## Homo sapiens LDB1, LIM domain-binding protein 1

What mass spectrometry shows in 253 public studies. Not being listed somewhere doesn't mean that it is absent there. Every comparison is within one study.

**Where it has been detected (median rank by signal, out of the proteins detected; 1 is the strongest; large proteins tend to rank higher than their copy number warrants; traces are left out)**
  D283 Med cells [#1500 of 9600 (1 study)]
  IMR-32 cells [#930 of 3200 (1 study)]
  neurons [#1400 of 5800 (1 study)]
  Merkel cell carcinoma xenograft tumor (Homo sapiens with Mus musculus) [#2000 of 11000 (1 study)]
  mobilized peripheral blood CD34+ cells [#1900 of 8300 (1 study)]
  double-positive cells [#1600 of 5800 (1 study)]
  iPSC-derived dopaminergic neurons [#2000 of 8800 (1 study)]
  SET-2 cells [#1700 of 5900 (1 study)]
  neural progenitor cells [#2000 of 7300 (3 studies, 2000 to 2600)]
  hESC-derived organoids [#2000 of 7200 (1 study)]
  substantia nigra [#1000 of 1600 (1 study)]
  hematopoietic stem cells [#1500 of 3500 (1 study)]
  prostate cancer cells [#2500 of 9600 (1 study)]
  MO3.13 cells [#1300 of 2400 (2 studies, 360 to 2200)]
  iPSC-derived midbrain progenitor cells [#2100 of 6700 (1 study)]
  MEG-01 cells [#2200 of 7300 (2 studies, 1600 to 2900)]
  brain organoids (Homo sapiens with Oropouche virus) [#2000 of 5200 (1 study)]
  UT-7 cells [#2100 of 5900 (1 study)]
  medulloblastoma tumor [#2500 of 8300 (1 study)]
  AML cells [#2100 of 5400 (2 studies, 1600 to 2500)]
  HEL cells [#2100 of 5500 (1 study)]
  MelJuSo cells [#2500 of 6700 (1 study)]
  iPSC-derived midbrain dopaminergic neurons [#2500 of 6800 (2 studies, 1800 to 3300)]
  cancer cell lines [#2700 of 7300 (1 study)]
  skin tumor [#2500 of 6500 (1 study)]
  leukemic stem/progenitor cells [#2800 of 7800 (1 study)]
  QBI-293 cells [#2600 of 7000 (1 study)]
  SK-N-BE(2) cells [#2600 of 6600 (2 studies, 2000 to 3200)]
  neural stem cell spheroids [#1600 of 2600 (1 study)]
  imBMEP-A cells [#1900 of 3500 (1 study)]
  telencephalic organoids [#2500 of 5900 (1 study)]
  Ramos cells [#2600 of 6600 (3 studies, 660 to 3600)]
  H460 cells [#2700 of 6500 (1 study)]
  SUM159PT cells [#2500 of 6000 (2 studies, 2400 to 2700)]
  neuroblastoma cells [#2100 of 3800 (1 study)]
  frontal lobe [#1800 of 3000 (1 study)]
  KG-1 cells [#2600 of 6000 (1 study)]
  cortical plate [#1700 of 2600 (1 study)]
  iPSC-derived cardiac cells [#2800 of 6800 (1 study)]
  LUHMES cells [#2400 of 4700 (2 studies, 2200 to 2600)]
  iPSC-derived neurons [#2900 of 6900 (5 studies, 1400 to 3400)]
  SK-MEL-2 cells [#2800 of 6600 (1 study)]
  induced neurons [#3100 of 7600 (3 studies, 1100 to 3900)]
  OPM-2 cells [#3200 of 8100 (1 study)]
  KCNR cells [#3300 of 8700 (1 study)]
  pluripotent stem cell-derived neurons [#2300 of 4100 (1 study)]
  Mast97 cells [#3400 of 8700 (1 study)]
  MOLT-4 cells [#2600 of 5000 (1 study)]
  KM12C cells [#3000 of 6800 (1 study)]
  K562 cells [#2900 of 6200 (19 studies, middle half 2300 to 3600)]
  MAST109 cells [#3500 of 8700 (1 study)]
  HEL92.1.7 cells [#2800 of 5800 (1 study)]
  DAOY cells [#3100 of 7000 (1 study)]
  A2780 cells [#3200 of 7300 (3 studies, 1600 to 3500)]
  LP-1 cells [#3400 of 8100 (1 study)]
  CD34+ bone marrow cells [#2400 of 4100 (1 study)]
  cerebral organoids [#3100 of 6800 (5 studies, 2900 to 4800)]
  neural stem cells [#3500 of 8400 (2 studies, 2500 to 4600)]
  trophectoderm-like cells [#3600 of 8600 (1 study)]
  induced pluripotent stem cells [#3400 of 7800 (12 studies, middle half 2800 to 4200)]
  ME-1 cells [#3000 of 5800 (1 study)]
  SK-N-BE(2) cells (Homo sapiens with Human alphaherpesvirus 3) [#2900 of 5600 (1 study)]
  OV231 cells [#3300 of 7200 (1 study)]
  iPSC-derived podocytes [#2300 of 3400 (1 study)]
  Kasumi-1 cells [#2900 of 5200 (2 studies, 2800 to 3000)]
  Jurkat cells [#3500 of 7500 (9 studies, middle half 2800 to 3700)]
  MFM223 and MDA-MB-231 cells [#3400 of 6900 (1 study)]
  KG-1a cells [#3200 of 6000 (1 study)]
  KM12SM cells [#3400 of 6700 (1 study)]
  NALM-6 cells [#3800 of 8100 (1 study)]
  medulloblastoma [#3700 of 7700 (2 studies, 2500 to 4900)]
  AML blasts [#3000 of 5000 (1 study)]
  NT2-D1 cells [#3000 of 5000 (1 study)]
  cortical organoids [#3000 of 4900 (3 studies, 2300 to 3100)]
  SH-SY5Y cells [#3700 of 7500 (11 studies, middle half 2800 to 4100)]
  THP-1 macrophages [#3200 of 5500 (1 study)]
  MV4-11 cells [#3700 of 7400 (3 studies, 3000 to 5600)]
  cardiac organoids [#3600 of 6600 (1 study)]
  HAP1 cells [#4200 of 8600 (3 studies, 4000 to 5200)]
  embryoid bodies [#3900 of 7200 (1 study)]
  iPSC-derived neural cells [#4200 of 8300 (1 study)]
  iPSC-derived astrocytes [#3800 of 6900 (2 studies, 3200 to 4500)]
  T-ALL cells [#4000 of 7500 (1 study)]
  A673 cells [#3700 of 6300 (1 study)]
  TT cells [#4200 of 8100 (1 study)]
  SK-N-BE(2)-C cells [#3200 of 4700 (1 study)]
  BE(2)-C cells [#4000 of 7400 (1 study)]
  peripheral blood leukemia cells [#3600 of 5700 (2 studies, 3300 to 3800)]
  T cells [#3500 of 5400 (1 study)]
  LPS141 cells [#3900 of 6600 (1 study)]
  SK-MEL-28 cells [#5000 of 11000 (1 study)]
  CD34+ hematopoietic stem/progenitor cells [#4000 of 7000 (1 study)]
  choroid plexus organoids [#3800 of 6300 (1 study)]
  embryonic stem cells [#4600 of 9300 (2 studies, 3800 to 5400)]
  Mono-Mac-6 cells [#3700 of 6000 (1 study)]
  lymphoma cell lines [#4600 of 9100 (1 study)]
  iPSC-derived cardiomyocytes [#3800 of 6200 (3 studies, 2600 to 6000)]
  CD4+ CAR-T cells [#3500 of 5100 (1 study)]
  lentoid bodies [#4600 of 8700 (1 study)]
  HEK293 Flp-In cells [#4500 of 8400 (1 study)]
  SEM cells [#4500 of 8100 (1 study)]
  HEK293 cells [#4200 of 7300 (19 studies, middle half 3800 to 4700)]
  iPSC-derived astrocytes (Homo sapiens with JC polyomavirus) [#4300 of 7600 (1 study)]
  MCF-7 cells [#4100 of 6900 (6 studies, 2800 to 5600)]
  iPSC-derived macrophages [#4800 of 9100 (1 study)]
  VCaP cells [#4000 of 6300 (2 studies, 3400 to 4600)]
  A375 cells [#4500 of 8000 (4 studies, 3700 to 5700)]
  pluripotent stem cells [#3800 of 5600 (1 study)]
  KYSE-270 cells [#4600 of 8300 (1 study)]
  peripheral blood AML blasts [#3800 of 5500 (1 study)]
  MDA-MB-468 cells [#5300 of 11000 (1 study)]
  iPSC-derived neuronal cells [#4500 of 7600 (1 study)]
  HL-60 cells [#3900 of 5700 (1 study)]
  U-937 cells [#4100 of 6500 (2 studies, 3700 to 4500)]
  colon organoids [#4400 of 7500 (1 study)]
  PLB-985 cells [#3900 of 5900 (1 study)]
  LNCaP cells [#4800 of 8800 (1 study)]
  SW620 cells [#4400 of 7300 (2 studies, 3800 to 5000)]
  NCI-H660 cells [#5000 of 9500 (1 study)]
  NB4 cells [#4000 of 6000 (1 study)]
  A375R cells [#3900 of 5600 (1 study)]
  HEK293T cells [#4600 of 7600 (10 studies, middle half 3900 to 5000)]
  Flp-In T-REx 293 cells [#4800 of 8300 (1 study)]
  RS4;11 cells [#4000 of 5800 (1 study)]
  TIG-3 cells [#4300 of 6700 (1 study)]
  iPSC-derived endothelial cells [#4300 of 6700 (1 study)]
  HMy2.C1R cells [#4700 of 7700 (1 study)]
  foreskin fibroblasts [#5100 of 9000 (1 study)]
  ARPE-19 cells [#4900 of 8300 (1 study)]
  HFFF-TERT fibroblasts [#4600 of 7000 (1 study)]
  COR-L24 cells [#5000 of 8500 (1 study)]
  Huh7 cells [#5400 of 9500 (2 studies, 5300 to 5400)]
  A549 cells [#4900 of 7900 (1 study)]
  ovarian tumor [#5000 of 8100 (2 studies, 4700 to 5400)]
  HCT116 cells [#4800 of 7400 (3 studies, 4600 to 5700)]
  IMR-90 cells [#5100 of 8100 (1 study)]
  U2OS cells [#5200 of 8300 (4 studies, 3000 to 5600)]
  LS180 cells [#6000 of 11000 (1 study)]
  OV81.2 cells [#4900 of 7200 (1 study)]
  PANC-1 cells [#5400 of 8400 (1 study)]
  Flp-In 293 cells [#5200 of 7700 (1 study)]
  SW480 cells [#5500 of 8200 (2 studies, 5100 to 5900)]
  MDA-MB-231 cells [#6500 of 9400 (1 study)]
  1321N1 cells [#7100 of 11000 (1 study)]

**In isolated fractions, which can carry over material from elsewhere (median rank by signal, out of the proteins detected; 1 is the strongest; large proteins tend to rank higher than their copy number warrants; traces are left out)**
  HEK293F cells, nucleus [#1100 of 5100 (1 study)]

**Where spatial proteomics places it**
  nucleus [U2OS cells, NCI-H1568 cells, NCI-H1975 cells, NCI-H2009 cells, NCI-H727 cells, Flp-In 293 cells, HEK293 cells]
  nucleosol [HCC827 cells, MCF7 cells, NCI-H322 cells]

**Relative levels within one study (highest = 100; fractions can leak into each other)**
  autonomic ganglia cancer cell lines 100, soft tissue cancer cell lines 96, bone cancer cell lines 65, haematopoietic and lymphoid cancer cell lines 64, down to pleura cancer cell lines 31
  HCC1187 cells 100, HCC1569 cells 84, MCF7 cells 69, HCC70 cells 68, down to HCC1937 cells 36
  HCC2157 cells 100, SUM185PE cells 97, HCC1599 cells 87, MDA-MB-453 cells 77, down to MDA-MB-231 cells 49
  SET-2 cells 100, UT-7 cells 70, KG-1 cells 47, HEL92.1.7 cells 39, down to OCI-AML2 cells 8
  K562 cells 100, Jurkat cells 88, SK-MEL-147 cells 21, NCI-H1975 cells 21, down to NCI-H2030 cells 14
  fractions of neural stem cells: nucleus 100, whole 44, cytosol 30
  MOLM-16 cells 100, K562 cells 51, NOMO-1 cells 15

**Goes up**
  primary B cells isolated from human peripheral blood and cultured; EBV infection (7 days) vs uninfected: 1.6-fold (n=3)
  primary B cells isolated from human peripheral blood and cultured; EBV infection (14 days) vs uninfected: 1.5-fold (n=3)
  primary B cells isolated from human peripheral blood and cultured; EBV infection (28 days) vs uninfected: 1.4-fold (n=3)
  human cerebral organoids derived from stem cells; day 43 vs day 0 of differentiation: 1.6-fold (n=4)
  human cerebral organoids derived from stem cells; day 70 vs day 0 of differentiation: 1.5-fold (n=4)
  human cerebral organoids derived from stem cells; day 120 vs day 0 of differentiation: 1.4-fold (n=4)
  10-week cortical organoids differentiated from human induced pluripotent stem cells vs human induced pluripotent stem cells (UCLiOO017-A-1 line); cortical organoids (IDMA medium) vs undifferentiated iPSCs: 1.9-fold (n=3)
  human neural stem cells differentiated in culture for 14 days vs human neural stem cells in culture; 14 days of differentiation (PBS) vs undifferentiated: 1.7-fold (n=3)
  embryoid bodies differentiated from human hi12 iPSCs vs human hi12 induced pluripotent stem cells; embryoid bodies vs iPSCs: 1.7-fold (n=3)
  embryoid bodies differentiated from human H9 embryonic stem cells vs human H9 embryonic stem cells; embryoid body differentiation vs undifferentiated stem cells: 1.4-fold (n=3)
  human HFFF-TERT fibroblasts; MG132 (from 2 h after infection) vs no MG132, in vaccinia virus infection at 12 h: 1.6-fold (n=3)
  H9 human embryonic stem cells differentiating into induced neurons by NGN2 induction; day 2 vs day 0 of neuronal differentiation: 1.3-fold (n=2)
  H9 human embryonic stem cells differentiating into induced neurons by NGN2 induction; day 4 vs day 0 of neuronal differentiation: 2.4-fold (n=2)
  H9 human embryonic stem cells differentiating into induced neurons by NGN2 induction; day 6 vs day 0 of neuronal differentiation: 2.8-fold (n=2)
  H9 human embryonic stem cells differentiating into induced neurons by NGN2 induction; day 8 vs day 0 of neuronal differentiation: 4.1-fold (n=2); this study has 2 more such comparisons
  human iPSC-derived cells carrying doxycycline-inducible NGN2, cultured feeder-free; day 7 of neuronal induction vs undifferentiated iPSCs: 4-fold (n=3)
  human iPSC-derived cells carrying doxycycline-inducible NGN2, cultured feeder-free; day 14 of neuronal induction vs undifferentiated iPSCs: 2.7-fold (n=3)
  human induced pluripotent stem cells 201B7 vs human dermal fibroblasts HDF1388 in culture; iPSC 201B7 vs parental dermal fibroblasts: 3.6-fold (n=3)
  human KOLF2.1J iPSCs differentiated into neurons in culture; day 3 of neuronal differentiation vs undifferentiated iPSCs: 2-fold (n=5)
  human NGN3-inducible iPSC-derived neurons (NGN3m line) differentiated in culture; day 3 vs day 0 of doxycycline-induced NGN3 differentiation: 3.7-fold (n=3)
  human NGN3-inducible iPSC-derived neurons (NGN3m line) differentiated in culture; day 5 vs day 0 of doxycycline-induced NGN3 differentiation: 4.6-fold (n=3)
  human K029A melanoma cells; chronic BRAF-inhibitor resistant vs parental, both DMSO-treated: 2.3-fold (n=3)
  immortalized human KM155C25 skeletal muscle satellite cells; differentiation day 1 (24 h) vs proliferating myoblasts (day -1): 1.3-fold (n=3)
  immortalized human KM155C25 skeletal muscle satellite cells; differentiation day 2 (48 h) vs proliferating myoblasts (day -1): 1.4-fold (n=3)
  immortalized human KM155C25 skeletal muscle satellite cells; differentiation day 3 (72 h) vs proliferating myoblasts (day -1): 1.4-fold (n=3)
  immortalized human KM155C25 skeletal muscle satellite cells; differentiation day 4 (96 h) vs proliferating myoblasts (day -1): 1.5-fold (n=3)
  human LUHMES cells differentiated towards neurons in culture; day 15 of differentiation vs day 0, wild type: 1.7-fold (n=3)
  early-stage non-small cell lung cancer tumours; large cell neuroendocrine carcinoma vs adenocarcinoma: 1.4-fold (n=10)
  human LX2 hepatic stellate cells; TGFb vs serum-free medium alone: 1.5-fold (n=3)
  3D neural stem cell spheroids derived from human SBAD2 iPSCs by neural induction vs human SBAD2 induced pluripotent stem cells; day 21 neural stem cells vs day 0 iPSCs: quantified only in D21 control (n=5)
  human PANC-1 pancreatic cancer cells; RMC-7977 (24 h) vs DMSO: 1.6-fold (n=3)
  human RPE1 cells arrested in G1 with palbociclib; palbociclib alone (enlarged) vs palbociclib plus Torin1 for 6 days: 1.7-fold (n=3)
  human SH-SY5Y neuroblastoma cells; differentiated vs undifferentiated, wild type: 1.6-fold (n=3)
  human pluripotent stem cells differentiating into cerebral organoids; 4 days vs 0 min of differentiation: 1.5-fold (n=4)
  human pluripotent stem cells differentiating into cerebral organoids; 8 days vs 0 min of differentiation: 1.6-fold (n=4)
  human naive pluripotent stem cells differentiated in 2D culture toward trophectoderm; 2% DMSO vs N2B27 medium without DMSO: 1.7-fold

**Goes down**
  human A375 melanoma cells; CR-1-31-B (10 nM, 36 h) vs DMSO: 2.2-fold (n=4)
  human A549-ACE2 cells; SARS-CoV-2 infection (24 h) vs mock: 1.7-fold (n=4)
  differentiated epithelial cells of human colon organoids grown in vitro vs stem cells of human colon organoids grown in vitro; differentiated cells vs stem cells: 1.7-fold (n=3)
  cultured human cells; covalent PIN1 inhibitor CL41 vs DMSO: 1.4-fold (n=2)
  FACS-sorted erythroid cells from in vitro differentiation of human CD34+ hematopoietic stem and progenitor cells; orthochromatic stage vs polychromatophilic stage: 1.8-fold (n=4)
  human HEK293 cells; cycloheximide (100 µg/ml, 24 h) vs DMSO: 1.3-fold (n=3)
  human HFFF-TERT fibroblasts; vaccinia virus 18 h vs 18 h mock: 1.7-fold (n=3)
  proliferative early-passage human IMR90 lung fibroblasts; DMAG-17 (3 days) vs untreated: 2.1-fold (n=3)
  induced hepatocytes differentiated from human iPSCs in culture vs human induced pluripotent stem cells; induced hepatocytes vs iPSCs, both control: 3.7-fold (n=5)
  day-12 induced neurons derived from human H9 embryonic stem cells; ATG12 knockout vs wild type: 1.6-fold (n=3)
  human iPSC-derived cardiomyocytes; day 60 vs day 5 of maturation, wild type: 5.2-fold (n=3)
  human iPSC-derived cardiomyocytes; day 60 vs day 5 of maturation, cTnC D65A mutant: 2.8-fold (n=3)
  human Ff-I01 iPSCs differentiated into hepatocyte-like cells in 2D culture; day 13 of differentiation vs day 0 iPSCs: 1.7-fold (n=3)
  human Ff-I01 iPSCs differentiated into hepatocyte-like cells in 2D culture; day 17 of differentiation vs day 0 iPSCs: 2.6-fold (n=2)
  human Ff-I01 iPSCs differentiated into hepatocyte-like cells in 2D culture; day 21 of differentiation vs day 0 iPSCs: 2.3-fold (n=3)
  human K562 cells with SNORD98 gene inactivated; PMA vs untreated, in SNORD98-inactivated cells: 1.7-fold (n=4)
  human LNCaP cells grown in charcoal-stripped serum medium; 10 nM R1881 vs ethanol vehicle: 1.9-fold (n=3)
  human LNCaP cells; compound T (48 h) vs DMSO: 2.5-fold (n=3)
  human MO3.13 oligodendroglial cell line; PMA vs untreated: 1.5-fold (n=3)
  human NCI-H1944 lung adenocarcinoma cells; IFN-γ (24 h) vs no IFN-γ, both with PTP4A1 siRNA: 1.5-fold (n=3)
  human NCI-H1944 lung adenocarcinoma cells; IFN-γ (48 h) vs no IFN-γ, both with PTP4A1 siRNA: 1.5-fold (n=3)
  hSYN1::dTomato-positive cells FACS-sorted from telencephalic organoids grown from human H9 dual reporter stem cells; day 120 vs day 40 in hSYN1::dTomato+ neurons: 1.6-fold (n=3)
  human pancreatic ductal adenocarcinoma cells; JWJ-01-306 (5 days) vs DMSO: 1.9-fold (n=3)
  human pancreatic ductal adenocarcinoma cells; sotorasib plus JWJ-01-306 vs sotorasib alone (5 days): 1.6-fold (n=3)
  pancreatic cells differentiated in vitro from human embryonic stem cell line HUES8; day 59 duct-like organoids vs day 13 pancreatic progenitors: 1.7-fold (n=3)
  human PC3 prostate cancer cells vs human RWPE-1 benign prostate epithelial cells; PC3 prostate cancer cells vs benign RWPE-1 cells, both in MEM: 1.5-fold (n=3)
  human PC3 cells; compound T (48 h) vs DMSO: 2.4-fold (n=3)
  human PC-3 prostate cancer cells; β-boswellic acid (50 µM, 48 h) vs untreated: 1.6-fold (n=3)
  human ReNcell neural stem cells differentiated into neurons; day 18 vs day 0 of neuronal induction, 2D culture: 2.1-fold (n=2)
  human induced pluripotent stem cell-derived retinal pigment epithelium monolayers; 48 h after enzymatic dissociation vs undissociated monolayer: 1.4-fold (n=3)
  in vitro differentiated human SGBS adipocytes; 10 µM TBBPA vs DMSO (4 days): 1.9-fold (n=4)
  in vitro differentiated human SGBS adipocytes; rosiglitazone vs DMSO (8 days): 1.9-fold (n=3)
  in vitro differentiated human SGBS adipocytes; 10 µM TBBPA vs DMSO (8 days): quantified only in DMSO 8 days (n=4)
  in vitro differentiated human SGBS adipocytes; 10 µM TBBPS vs DMSO (8 days): 1.7-fold (n=4); this study has 2 more such comparisons
  human U251 glioblastoma cells under continuous temozolomide treatment; temozolomide for 6 days vs untreated: 2.5-fold (n=5)
  human U251 glioblastoma cells under continuous temozolomide treatment; temozolomide for 10 days vs untreated: 1.8-fold (n=5)
  chromatin fraction of human U2OS cells; H2O2 (60 min) vs untreated: 1.7-fold (n=4)
  human VL-17A cells (HepG2 derivative overexpressing alcohol dehydrogenase and CYP2E1); 100 mM ethanol for 48 h vs untreated: 1.6-fold (n=5)

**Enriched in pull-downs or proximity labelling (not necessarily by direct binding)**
  immunoprecipitates from human chronic lymphocytic leukemia cells vs immunoprecipitates from human B-cell lysates; TCL1A antibody pull-down vs IgG isotype control: quantified only in CLL TCL1A IP (n=3)
  APEX proximity-labelling streptavidin pull-downs from human HEK293 cells expressing mu-opioid receptor; EYA4-APEX vs cytosolic APEX: 7.8-fold (n=3)
  endogenous immunopurifications from human HEK293A cells; YAP1 antibody IP in parental cells vs YAP1 antibody IP in YAP1 knockout cells: 2.1-fold (n=3)
  pull-downs from the nuclear fraction of DSP-crosslinked human HEK293-F cells; anti-CCT3 IP vs mock IgG IP, nuclear fraction: quantified only in nucleus CCT3 (n=4)
  streptavidin pull-downs of biotinylated proteins from human HEK293T cells; C-terminal BirA-PAX3-FOXO1 proximity labelling vs BirA alone: quantified only in C-BirA PAX3-FOXO1 (n=4)
  streptavidin pull-downs of biotinylated proteins from human HEK293T cells expressing BioID-Myc constructs; BioID-Myc-EYA4 pull-down vs BioID-Myc alone: 6.1-fold (n=4)
  RNA-binding protein pull-downs from human Jurkat T cells co-incubated with EVs from RBE cells; EV RNA-tagged pull-down vs control, 5 h co-incubation: quantified only in EV RNA 5 h (n=3)
  ChIP pull-downs of crosslinked chromatin from human Jurkat cells; MYB ChIP vs IgG ChIP, both DMSO-treated: 11-fold (n=4)
  ChIP pull-downs of crosslinked chromatin from human Jurkat cells; MYB ChIP vs IgG ChIP, both dTAG-treated: 4-fold (n=4)
  anti-GFP pull-downs from nuclear extracts of human K562 cells; GFP-LSD1 pull-down vs control pull-down: 7.2-fold (n=3)
  DNA-bait pull-downs from extracts of human acute leukemia cells; wild-type consensus motif bait vs mutated consensus motif bait: 2.6-fold (n=4)
  RIME pull-downs from human MCF-7 cells; ERα pull-down vs IgG, both DMSO-treated: quantified only in ER DMSO (n=4)
  RIME pull-downs from human MCF7 cells; anti-ER pull-down vs rabbit IgG, both Nutlin-treated: quantified only in ER Nutlin (n=4)
  neutravidin pull-downs of biotinylated proteins from human NB4 cells expressing BirA ligase; C/EBPα p30-BirA vs BirA alone: 3-fold (n=4)
  streptavidin pull-downs from human U2OS cells expressing myc-BirA* constructs; myc-BirA*-TLE1 proximity labelling vs myc-BirA* alone: quantified only in TLE1 bait (n=2)
  streptavidin pull-downs from human U2OS cells expressing myc-BirA* constructs; myc-BirA*-TLE3 proximity labelling vs myc-BirA* alone: quantified only in TLE3 bait (n=2)
  RIME chromatin pull-downs from human VCaP cells; AR pull-down vs normal rabbit serum control pull-down, both with DHT for 2 h: quantified only in AR DMSO DHT (n=3)

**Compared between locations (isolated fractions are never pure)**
  Homo sapiens HEK293F cells; nuclear fraction vs cytoplasmic fraction: quantified only in nucleus input (n=4)
  Homo sapiens; HUVECs vs iPSCs: 3.2-fold lower (n=3)
  Homo sapiens iPSC-derived cortical neurons; neurites vs somata, wild-type ZNF804A: 2.7-fold lower (n=5)
  human neural stem cells; nucleus vs whole cell input: 2.2-fold higher (n=4)
  human neural stem cells; nucleus vs cytosol: 3.3-fold higher (n=4)
  Homo sapiens; hSYN1::dTomato+ neurons vs SOX2::EGFP+ progenitors at day 40: 1.5-fold higher (n=3)

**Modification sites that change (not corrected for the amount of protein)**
  K13 acetylation (Q86U70): human HAP1 cells; HDAC3 knockout with catalytically inactive HDAC3 vs wild type: 1.5-fold higher (n=3)
  S265 phosphorylation (Q86U70): human PANC-1 pancreatic carcinoma cells; vvDD-IL2 vaccinia virus infection vs mock: 1.3-fold lower (n=4)
  S302 phosphorylation (Q86U70): human PANC-1 pancreatic carcinoma cells; vvDD-IL2 vaccinia virus infection vs mock: 1.4-fold lower (n=4)
  S302 phosphorylation (Q86U70): human pluripotent stem cells differentiating into cerebral organoids; 4 days vs 0 min of differentiation: 1.3-fold higher (n=4)
  S302 phosphorylation (Q86U70): human pluripotent stem cells differentiating into cerebral organoids; 8 days vs 0 min of differentiation: 1.5-fold higher (n=4)
  S305 phosphorylation (Q86U70): human PANC-1 pancreatic carcinoma cells; vvDD-IL2 vaccinia virus infection vs mock: 1.4-fold lower (n=4)
  S323 phosphorylation (Q86U70): human pluripotent stem cells differentiating into cerebral organoids; 4 days vs 0 min of differentiation: 1.6-fold higher (n=4)
  S323 phosphorylation (Q86U70): human pluripotent stem cells differentiating into cerebral organoids; 8 days vs 0 min of differentiation: 1.6-fold higher (n=4)
  S410 phosphorylation (Q86U70): human OVCAR5 ovarian cancer cells; cisplatin for 24 h vs untreated, V5-CT45 cells: quantified only in CT45 cisplatin 24h (n=4)
  S410 phosphorylation (Q86U70): human pluripotent stem cells differentiating into cerebral organoids; 4 days vs 0 min of differentiation: 1.8-fold higher (n=4)
  S410 phosphorylation (Q86U70): human pluripotent stem cells differentiating into cerebral organoids; 8 days vs 0 min of differentiation: 2.1-fold higher (n=4)
  T306 phosphorylation (Q86U70): differentiated human SGBS adipocytes at day 12; 2 µM rosiglitazone vs solvent control: 2.2-fold lower (n=4)
  T306 phosphorylation (Q86U70): differentiated human SGBS adipocytes at day 12 vs human SGBS preadipocytes; differentiated adipocytes (solvent) vs preadipocytes: 4.4-fold higher (n=4)